**Acyl-coenzyme A oxidase (I79_014341), Cricetulus griseus**

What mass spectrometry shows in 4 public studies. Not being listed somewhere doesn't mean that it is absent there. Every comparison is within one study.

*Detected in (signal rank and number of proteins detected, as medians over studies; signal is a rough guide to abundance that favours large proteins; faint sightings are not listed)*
  CHO-K1GS cells [rank 720 of 4700 (1 study)]
  CHO-K1 cells [rank 1300 of 4400 (3 studies, 730 to 2000)]

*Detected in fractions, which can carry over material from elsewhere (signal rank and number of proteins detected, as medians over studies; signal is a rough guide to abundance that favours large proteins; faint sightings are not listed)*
  CHO cells, subcellular fractions pooled [rank 850 of 4600 (1 study)]